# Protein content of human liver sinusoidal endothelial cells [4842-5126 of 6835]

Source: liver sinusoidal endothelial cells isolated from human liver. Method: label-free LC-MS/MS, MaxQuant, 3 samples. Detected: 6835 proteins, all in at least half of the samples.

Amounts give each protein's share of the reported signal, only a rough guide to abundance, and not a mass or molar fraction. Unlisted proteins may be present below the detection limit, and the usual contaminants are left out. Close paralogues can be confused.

4842. FAM210A (Protein FAM210A)	6 ppm
4843. HINT2 (Adenosine 5'-monophosphoramidase HINT2)	6 ppm, seen in 2 of 3
4844. MAN1A2 (Mannosyl-oligosaccharide 1,2-alpha-mannosidase IB)	6 ppm
4845. HMGN1 (Non-histone chromosomal protein HMG-14)	6 ppm, seen in 2 of 3
4846. GAR1 (H/ACA ribonucleoprotein complex subunit 1)	6 ppm
4847. REEP4 (Receptor expression-enhancing protein 4)	6 ppm
4848. L3HYPDH (Trans-3-hydroxy-L-proline dehydratase)	6 ppm
4849. TMEM231 (Transmembrane protein 231)	6 ppm
4850. MRTFB (Myocardin-related transcription factor B)	6 ppm
4851. SMIM12 (Small integral membrane protein 12)	6 ppm
4852. PARD3 (Partitioning defective 3 homolog)	6 ppm
4853. ABCA6 (ATP-binding cassette sub-family A member 6)	6 ppm
4854. LTV1 (Protein LTV1 homolog)	6 ppm
4855. GIMAP6 (GTPase IMAP family member 6)	6 ppm
4856. PRPF18 (Pre-mRNA-splicing factor 18)	6 ppm
4857. ANKZF1 (tRNA endonuclease ANKZF1)	6 ppm
4858. TTI2 (TELO2-interacting protein 2)	6 ppm
4859. GFM2 (Ribosome-releasing factor 2, mitochondrial)	6 ppm
4860. VEZT (Vezatin)	6 ppm
4861. F13A1 (Coagulation factor XIII A chain)	6 ppm
4862. ARHGAP21 (Rho GTPase-activating protein 21)	6 ppm
4863. ELOA (Elongin-A)	6 ppm
4864. UBAP2 (Ubiquitin-associated protein 2)	5.9 ppm
4865. ABCD1 (ATP-binding cassette sub-family D member 1)	5.9 ppm
4866. ATXN3 (Ataxin-3)	5.9 ppm
4867. ZMIZ1 (Zinc finger MIZ domain-containing protein 1)	5.9 ppm
4868. FOSL2 (Fos-related antigen 2)	5.9 ppm
4869. TTC13 (Tetratricopeptide repeat protein 13)	5.9 ppm
4870. WDR45B (WD repeat domain phosphoinositide-interacting protein 3)	5.9 ppm, seen in 2 of 3
4871. AAMDC (Mth938 domain-containing protein)	5.9 ppm
4872. CTDNEP1 (CTD nuclear envelope phosphatase 1)	5.9 ppm
4873. MXRA8 (Matrix remodeling-associated protein 8)	5.9 ppm
4874. B4GALT5 (Beta-1,4-galactosyltransferase 5)	5.9 ppm
4875. EMSY (BRCA2-interacting transcriptional repressor EMSY)	5.9 ppm
4876. TMEM175 (Endosomal/lysosomal proton channel TMEM175)	5.9 ppm
4877. UTP18 (U3 small nucleolar RNA-associated protein 18 homolog)	5.9 ppm
4878. SETX (Probable helicase senataxin)	5.9 ppm
4879. CLCN5/CLCN4 (H(+)/Cl(-) exchange transporter 5)	5.9 ppm
4880. RABGAP1L (Rab GTPase-activating protein 1-like)	5.9 ppm
4881. WDR47 (WD repeat-containing protein 47)	5.9 ppm
4882. ACAP3 (Arf-GAP with coiled-coil, ANK repeat and PH domain-containing protein 3)	5.9 ppm, seen in 2 of 3
4883. NSMCE3 (Non-structural maintenance of chromosomes element 3 homolog)	5.8 ppm
4884. DAAM1 (Disheveled-associated activator of morphogenesis 1)	5.8 ppm
4885. PRIM2 (DNA primase large subunit)	5.8 ppm, seen in 2 of 3
4886. CDK12 (Cyclin-dependent kinase 12)	5.8 ppm
4887. TMOD2 (Tropomodulin-2)	5.8 ppm, seen in 2 of 3
4888. MOB2 (MOB kinase activator 2)	5.8 ppm
4889. DOCK5 (Dedicator of cytokinesis protein 5)	5.8 ppm
4890. SEC22A (Vesicle-trafficking protein SEC22a)	5.8 ppm
4891. NIF3L1 (NIF3-like protein 1)	5.8 ppm
4892. TUBGCP5 (Gamma-tubulin complex component 5)	5.8 ppm
4893. SLC49A4 (Solute carrier family 49 member 4)	5.8 ppm
4894. NSUN5 (28S rRNA (cytosine-C(5))-methyltransferase)	5.8 ppm
4895. PLEKHA1 (Pleckstrin homology domain-containing family A member 1)	5.8 ppm
4896. BRD8 (Bromodomain-containing protein 8)	5.8 ppm
4897. WAC (WW domain-containing adapter protein with coiled-coil)	5.8 ppm
4898. FABP3 (Fatty acid-binding protein, heart)	5.8 ppm, seen in 2 of 3
4899. PLPP6 (Polyisoprenoid diphosphate/phosphate phosphohydrolase PLPP6)	5.8 ppm
4900. TBC1D22B (TBC1 domain family member 22B)	5.8 ppm
4901. TPST2 (Protein-tyrosine sulfotransferase 2)	5.8 ppm
4902. TMCC3 (Transmembrane and coiled-coil domain protein 3)	5.8 ppm, seen in 2 of 3
4903. ETS1 (Protein C-ets-1)	5.8 ppm
4904. DPH1 (2-(3-amino-3-carboxypropyl)histidine synthase subunit 1)	5.8 ppm
4905. TNIK (TRAF2 and NCK-interacting protein kinase)	5.8 ppm
4906. THY1 (Thy-1 membrane glycoprotein)	5.8 ppm
4907. PLA2G15 (Lysosomal phospholipase A and acyltransferase)	5.7 ppm
4908. ALS2 (Alsin)	5.7 ppm
4909. CALCOCO2 (Calcium-binding and coiled-coil domain-containing protein 2)	5.7 ppm
4910. CIC (Protein capicua homolog)	5.7 ppm
4911. GDAP2 (Ganglioside-induced differentiation-associated protein 2)	5.7 ppm
4912. TAMALIN (Protein TAMALIN)	5.7 ppm, seen in 2 of 3
4913. RENBP (N-acylglucosamine 2-epimerase)	5.7 ppm, seen in 2 of 3
4914. FHL3 (Four and a half LIM domains protein 3)	5.7 ppm
4915. UBR3 (E3 ubiquitin-protein ligase UBR3)	5.7 ppm
4916. ERCC1 (DNA excision repair protein ERCC-1)	5.7 ppm
4917. RBM19 (Probable RNA-binding protein 19)	5.7 ppm
4918. NHSL2 (NHS-like protein 2)	5.7 ppm, seen in 2 of 3
4919. SUDS3 (Sin3 histone deacetylase corepressor complex component SDS3)	5.7 ppm
4920. R3HCC1 (R3H and coiled-coil domain-containing protein 1)	5.7 ppm
4921. PORCN (Protein-serine O-palmitoleoyltransferase porcupine)	5.7 ppm
4922. PUDP (Pseudouridine-5'-phosphatase)	5.7 ppm
4923. SLC23A2 (Solute carrier family 23 member 2)	5.7 ppm
4924. CCNY (Cyclin-Y)	5.7 ppm, seen in 2 of 3
4925. BUD13 (BUD13 homolog)	5.7 ppm
4926. IFRD2 (Interferon-related developmental regulator 2)	5.7 ppm
4927. FKBP7 (Peptidyl-prolyl cis-trans isomerase FKBP7)	5.7 ppm, seen in 2 of 3
4928. NT5DC3 (5'-nucleotidase domain-containing protein 3)	5.7 ppm
4929. TUBGCP4 (Gamma-tubulin complex component 4)	5.6 ppm
4930. CCNYL1 (Cyclin-Y-like protein 1)	5.6 ppm
4931. INTS12 (Integrator complex subunit 12)	5.6 ppm
4932. ATF6B (Cyclic AMP-dependent transcription factor ATF-6 beta)	5.6 ppm
4933. SNUPN (Snurportin-1)	5.6 ppm
4934. EPHA4 (Ephrin type-A receptor 4)	5.6 ppm
4935. GTF2E2 (Transcription initiation factor IIE subunit beta)	5.6 ppm
4936. TSR3 (18S rRNA aminocarboxypropyltransferase)	5.6 ppm
4937. TRAPPC6B (Trafficking protein particle complex subunit 6B)	5.6 ppm
4938. SGMS1 (Phosphatidylcholine:ceramide cholinephosphotransferase 1)	5.6 ppm
4939. TCEAL4 (Transcription elongation factor A protein-like 4)	5.6 ppm
4940. MNAT1 (CDK-activating kinase assembly factor MAT1)	5.6 ppm
4941. ARFRP1 (ADP-ribosylation factor-related protein 1)	5.6 ppm
4942. TAPT1 (Transmembrane anterior posterior transformation protein 1 homolog)	5.6 ppm
4943. MED30 (Mediator of RNA polymerase II transcription subunit 30)	5.6 ppm
4944. BLTP2 (Bridge-like lipid transfer protein family member 2)	5.6 ppm
4945. TATDN1 (Deoxyribonuclease TATDN1)	5.6 ppm
4946. PLAT (Tissue-type plasminogen activator)	5.6 ppm
4947. VEZF1 (Vascular endothelial zinc finger 1)	5.6 ppm
4948. CDC42EP5 (Cdc42 effector protein 5)	5.6 ppm
4949. PCGF2 (Polycomb group RING finger protein 2)	5.6 ppm, seen in 2 of 3
4950. CTU2 (Cytoplasmic tRNA 2-thiolation protein 2)	5.6 ppm
4951. REPIN1 (DNA-binding protein REPIN1)	5.5 ppm
4952. MEIS3/MEIS1/MEIS2 (Homeobox protein Meis3)	5.5 ppm
4953. RPUSD4 (Pseudouridylate synthase RPUSD4, mitochondrial)	5.5 ppm
4954. PDLIM2 (PDZ and LIM domain protein 2)	5.5 ppm, seen in 2 of 3
4955. MTHFSD (Methenyltetrahydrofolate synthase domain-containing protein)	5.5 ppm
4956. GEMIN2 (Gem-associated protein 2)	5.5 ppm
4957. DAG1 (Dystroglycan 1)	5.5 ppm, seen in 2 of 3
4958. SHTN1 (Shootin-1)	5.5 ppm, seen in 2 of 3
4959. NDUFA3 (NADH dehydrogenase [ubiquinone] 1 alpha subcomplex subunit 3)	5.5 ppm
4960. NFIA (Nuclear factor 1 A-type)	5.5 ppm, seen in 2 of 3
4961. LRP10 (Low-density lipoprotein receptor-related protein 10)	5.5 ppm
4962. PRMT3 (Protein arginine N-methyltransferase 3)	5.5 ppm
4963. SFT2D3 (Vesicle transport protein SFT2C)	5.5 ppm
4964. TDP2 (Tyrosyl-DNA phosphodiesterase 2)	5.5 ppm
4965. BCAR3 (Breast cancer anti-estrogen resistance protein 3)	5.5 ppm
4966. TTL (Tubulin--tyrosine ligase)	5.5 ppm
4967. PPP2R5C (Serine/threonine-protein phosphatase 2A 56 kDa regulatory subunit gamma isoform)	5.5 ppm
4968. PDE4D (3',5'-cyclic-AMP phosphodiesterase 4D)	5.5 ppm
4969. MEN1 (Menin)	5.5 ppm
4970. H2AC21 (Histone H2A type 2-B)	5.5 ppm, seen in 2 of 3
4971. TAF6 (Transcription initiation factor TFIID subunit 6)	5.5 ppm
4972. ZNF512B (Zinc finger protein 512B)	5.5 ppm
4973. CHST12 (Carbohydrate sulfotransferase 12)	5.5 ppm
4974. TIMM22 (Mitochondrial import inner membrane translocase subunit Tim22)	5.4 ppm
4975. FNBP4 (Formin-binding protein 4)	5.4 ppm
4976. TXNL4A (Thioredoxin-like protein 4A)	5.4 ppm
4977. UBE3B (Ubiquitin-protein ligase E3B)	5.4 ppm
4978. TMEM181 (Transmembrane protein 181)	5.4 ppm
4979. TMEM59 (Transmembrane protein 59)	5.4 ppm
4980. PERP (p53 apoptosis effector related to PMP-22)	5.4 ppm
4981. DGCR8 (Microprocessor complex subunit DGCR8)	5.4 ppm
4982. TSPAN13 (Tetraspanin-13)	5.4 ppm
4983. NUP42 (Nucleoporin NUP42)	5.4 ppm
4984. SAMD9L (Sterile alpha motif domain-containing protein 9-like)	5.4 ppm
4985. MFSD5 (Molybdate-anion transporter)	5.4 ppm
4986. IAH1 (Isoamyl acetate-hydrolyzing esterase 1 homolog)	5.4 ppm
4987. UBL4A (Ubiquitin-like protein 4A)	5.4 ppm
4988. PEX1 (Peroxisomal ATPase PEX1)	5.4 ppm
4989. PRCC (Proline-rich protein PRCC)	5.3 ppm
4990. PRPF39 (Pre-mRNA-processing factor 39)	5.3 ppm
4991. TMEM168 (Transmembrane protein 168)	5.3 ppm
4992. AATF (Protein AATF)	5.3 ppm
4993. KTI12 (Protein KTI12 homolog)	5.3 ppm
4994. HECTD4 (Probable E3 ubiquitin-protein ligase HECTD4)	5.3 ppm
4995. LAMTOR4 (Ragulator complex protein LAMTOR4)	5.3 ppm, seen in 2 of 3
4996. CLK3 (Dual specificity protein kinase CLK3)	5.3 ppm
4997. ATAT1 (Alpha-tubulin N-acetyltransferase 1)	5.3 ppm
4998. C2orf76 (UPF0538 protein C2orf76)	5.3 ppm
4999. EGFR (Epidermal growth factor receptor)	5.3 ppm
5000. MAP2K3 (Dual specificity mitogen-activated protein kinase kinase 3)	5.3 ppm
5001. BCKDK (Branched-chain alpha-ketoacid dehydrogenase kinase)	5.3 ppm
5002. CLCN6 (H(+)/Cl(-) exchange transporter 6)	5.3 ppm
5003. STK17A (Serine/threonine-protein kinase 17A)	5.3 ppm
5004. BTD (Biotinidase)	5.3 ppm
5005. PIEZO2 (Piezo-type mechanosensitive ion channel component 2)	5.3 ppm
5006. FAM171A1 (Protein FAM171A1)	5.3 ppm
5007. LRRC14 (Leucine-rich repeat-containing protein 14)	5.3 ppm
5008. MEST (Mesoderm-specific transcript homolog protein)	5.3 ppm, seen in 2 of 3
5009. WDCP (WD repeat and coiled-coil-containing protein)	5.3 ppm
5010. SUOX (Sulfite oxidase, mitochondrial)	5.3 ppm
5011. PGGT1B (Geranylgeranyl transferase type-1 subunit beta)	5.3 ppm
5012. MAPK1IP1L (MAPK-interacting and spindle-stabilizing protein-like)	5.3 ppm
5013. RIPK2 (Receptor-interacting serine/threonine-protein kinase 2)	5.3 ppm
5014. SLC9A9 (Sodium/hydrogen exchanger 9)	5.3 ppm
5015. PMS2 (Mismatch repair endonuclease PMS2)	5.2 ppm
5016. SLC25A40 (Mitochondrial glutathione transporter SLC25A40)	5.2 ppm
5017. ITPKC (Inositol-trisphosphate 3-kinase C)	5.2 ppm
5018. RIN2 (Ras and Rab interactor 2)	5.2 ppm
5019. PARP12 (Protein mono-ADP-ribosyltransferase PARP12)	5.2 ppm
5020. UPF3B (Regulator of nonsense transcripts 3B)	5.2 ppm
5021. DSE (Dermatan-sulfate epimerase)	5.2 ppm, seen in 2 of 3
5022. TK2 (Thymidine kinase 2, mitochondrial)	5.2 ppm
5023. SARM1 (NAD(+) hydrolase SARM1)	5.2 ppm
5024. GTF2E1 (General transcription factor IIE subunit 1)	5.2 ppm
5025. SRCAP (Helicase SRCAP)	5.2 ppm
5026. SGMS2 (Phosphatidylcholine:ceramide cholinephosphotransferase 2)	5.2 ppm
5027. NUDT1 (Oxidized purine nucleoside triphosphate hydrolase)	5.2 ppm, seen in 2 of 3
5028. F2R (Proteinase-activated receptor 1)	5.2 ppm
5029. ST6GALNAC3 (Alpha-N-acetylgalactosaminide alpha-2,6-sialyltransferase 3)	5.2 ppm
5030. SGPP1 (Sphingosine-1-phosphate phosphatase 1)	5.2 ppm
5031. LCMT1 (Leucine carboxyl methyltransferase 1)	5.2 ppm
5032. STAMBP (STAM-binding protein)	5.2 ppm
5033. NFYC (Nuclear transcription factor Y subunit gamma)	5.2 ppm
5034. SRA1 (Steroid receptor RNA activator 1)	5.2 ppm
5035. CRIM1 (Cysteine-rich motor neuron 1 protein)	5.2 ppm
5036. POMT1 (Protein O-mannosyl-transferase 1)	5.2 ppm
5037. ACAD10 (Acyl-CoA dehydrogenase family member 10)	5.2 ppm
5038. KATNB1 (Katanin p80 WD40 repeat-containing subunit B1)	5.2 ppm
5039. TAF5 (Transcription initiation factor TFIID subunit 5)	5.2 ppm
5040. PRKAR1B (cAMP-dependent protein kinase type I-beta regulatory subunit)	5.1 ppm
5041. MICU1 (Calcium uptake protein 1, mitochondrial)	5.1 ppm
5042. RCBTB2 (RCC1 and BTB domain-containing protein 2)	5.1 ppm, seen in 2 of 3
5043. PARG (Poly(ADP-ribose) glycohydrolase)	5.1 ppm
5044. PCNX3 (Pecanex-like protein 3)	5.1 ppm
5045. CCPG1 (Cell cycle progression protein 1)	5.1 ppm
5046. SMARCAL1 (SWI/SNF-related matrix-associated actin-dependent regulator of chromatin subfamily A-like protein 1)	5.1 ppm
5047. UNC119B (Protein unc-119 homolog B)	5.1 ppm, seen in 2 of 3
5048. CNOT11 (CCR4-NOT transcription complex subunit 11)	5.1 ppm
5049. C11orf54 (Ester hydrolase C11orf54)	5.1 ppm, seen in 2 of 3
5050. CCNB1 (G2/mitotic-specific cyclin-B1)	5.1 ppm
5051. TMCO6 (Transmembrane and coiled-coil domain-containing protein 6)	5.1 ppm
5052. MAEA (E3 ubiquitin-protein transferase MAEA)	5.1 ppm
5053. MZT2B/MZT2A (Mitotic-spindle organizing protein 2B)	5.1 ppm
5054. CEP97 (Centrosomal protein of 97 kDa)	5.1 ppm
5055. FUT11 (GDP-fucose protein O-fucosyltransferase 4)	5.1 ppm
5056. PKHD1L1 (Fibrocystin-L)	5.1 ppm, seen in 2 of 3
5057. TANC2 (Protein TANC2)	5.1 ppm
5058. IFI30 (Gamma-interferon-inducible lysosomal thiol reductase)	5.1 ppm, seen in 2 of 3
5059. CCNL1 (Cyclin-L1)	5.1 ppm
5060. SLC31A1 (High affinity copper uptake protein 1)	5.1 ppm
5061. ALG10/ALG10B (Dol-P-Glc:Glc(2)Man(9)GlcNAc(2)-PP-Dol alpha-1,2-glucosyltransferase)	5 ppm
5062. RAPGEF2 (Rap guanine nucleotide exchange factor 2)	5 ppm
5063. GRK6 (G protein-coupled receptor kinase 6)	5 ppm
5064. FDX1 (Adrenodoxin, mitochondrial)	5 ppm, seen in 2 of 3
5065. CCNT1 (Cyclin-T1)	5 ppm
5066. SLC8B1 (Mitochondrial sodium/calcium exchanger protein)	5 ppm
5067. MTRES1 (Mitochondrial transcription rescue factor 1)	5 ppm
5068. DIAPH3 (Protein diaphanous homolog 3)	5 ppm, seen in 2 of 3
5069. GGA2 (ADP-ribosylation factor-binding protein GGA2)	5 ppm
5070. SMAP1 (Stromal membrane-associated protein 1)	5 ppm
5071. SLC1A4 (Neutral amino acid transporter A)	5 ppm
5072. SLC25A17 (Peroxisomal membrane protein PMP34)	5 ppm
5073. PLEKHG1 (Pleckstrin homology domain-containing family G member 1)	5 ppm
5074. CTDSPL2 (CTD small phosphatase-like protein 2)	5 ppm
5075. PEAR1 (Platelet endothelial aggregation receptor 1)	5 ppm
5076. ZC2HC1A (Zinc finger C2HC domain-containing protein 1A)	5 ppm
5077. ZNF346 (Zinc finger protein 346)	5 ppm
5078. VPS37B (Vacuolar protein sorting-associated protein 37B)	5 ppm
5079. SLC25A32 (Solute carrier family 25 member 32)	5 ppm
5080. ITGA9 (Integrin alpha-9)	5 ppm, seen in 2 of 3
5081. UBE2G1 (Ubiquitin-conjugating enzyme E2 G1)	5 ppm
5082. HSPB8 (Heat shock protein beta-8)	5 ppm
5083. CDC123 (Translation initiation factor eIF2 assembly protein)	5 ppm
5084. FAR2 (Fatty acyl-CoA reductase 2)	5 ppm, seen in 2 of 3
5085. MAN2A2 (Alpha-mannosidase 2x)	5 ppm
5086. POF1B (Protein POF1B)	5 ppm
5087. POLR1D (DNA-directed RNA polymerases I and III subunit RPAC2)	5 ppm
5088. CCS (Copper chaperone for superoxide dismutase)	5 ppm
5089. IRAK3 (Interleukin-1 receptor-associated kinase 3)	5 ppm
5090. CD82 (CD82 antigen)	5 ppm
5091. ARFIP2 (Arfaptin-2)	5 ppm
5092. SORBS1 (Sorbin and SH3 domain-containing protein 1)	4.9 ppm, seen in 2 of 3
5093. OAS1 (2'-5'-oligoadenylate synthase 1)	4.9 ppm, seen in 2 of 3
5094. EXTL3 (Exostosin-like 3)	4.9 ppm
5095. FBXL8 (F-box/LRR-repeat protein 8)	4.9 ppm
5096. AIF1L (Allograft inflammatory factor 1-like)	4.9 ppm, seen in 2 of 3
5097. USP3 (Ubiquitin carboxyl-terminal hydrolase 3)	4.9 ppm
5098. TNFRSF1A (Tumor necrosis factor receptor superfamily member 1A)	4.9 ppm
5099. CD99L2 (CD99 antigen-like protein 2)	4.9 ppm
5100. PHETA2 (Sesquipedalian-2)	4.9 ppm
5101. PHKG2 (Phosphorylase b kinase gamma catalytic chain, liver/testis isoform)	4.9 ppm, seen in 2 of 3
5102. RCCD1 (RCC1 domain-containing protein 1)	4.9 ppm
5103. KCTD5 (BTB/POZ domain-containing protein KCTD5)	4.9 ppm
5104. GBA2 (Non-lysosomal glucosylceramidase)	4.9 ppm, seen in 2 of 3
5105. SULT1A4/SULT1A3 (Sulfotransferase 1A4)	4.9 ppm
5106. SMC5 (Structural maintenance of chromosomes protein 5)	4.9 ppm
5107. ALDH1A2 (Retinal dehydrogenase 2)	4.9 ppm
5108. SHE (SH2 domain-containing adapter protein E)	4.9 ppm, seen in 2 of 3
5109. MPHOSPH8 (M-phase phosphoprotein 8)	4.9 ppm
5110. EVL (Ena/VASP-like protein)	4.9 ppm, seen in 2 of 3
5111. ITPKB (Inositol-trisphosphate 3-kinase B)	4.9 ppm, seen in 2 of 3
5112. ITPK1 (Inositol-tetrakisphosphate 1-kinase)	4.9 ppm
5113. HABP4 (Intracellular hyaluronan-binding protein 4)	4.9 ppm
5114. WIPI2 (WD repeat domain phosphoinositide-interacting protein 2)	4.9 ppm
5115. ZMYND8 (MYND-type zinc finger-containing chromatin reader ZMYND8)	4.9 ppm
5116. ABCG1 (ATP-binding cassette sub-family G member 1)	4.9 ppm
5117. LMBR1 (Limb region 1 protein homolog)	4.9 ppm
5118. ZDHHC5 (Palmitoyltransferase ZDHHC5)	4.9 ppm
5119. B3GLCT (Beta-1,3-glucosyltransferase)	4.9 ppm
5120. H7C417 (CRAL-TRIO domain-containing protein)	4.9 ppm
5121. PRKCI (Protein kinase C iota type)	4.8 ppm
5122. NMRAL1 (NmrA-like family domain-containing protein 1)	4.8 ppm
5123. MIER1 (Mesoderm induction early response protein 1)	4.8 ppm
5124. CDK6 (Cyclin-dependent kinase 6)	4.8 ppm
5125. SLC39A11 (Zinc transporter ZIP11)	4.8 ppm
5126. ALG12 (Dol-P-Man:Man(7)GlcNAc(2)-PP-Dol alpha-1,6-mannosyltransferase)	4.8 ppm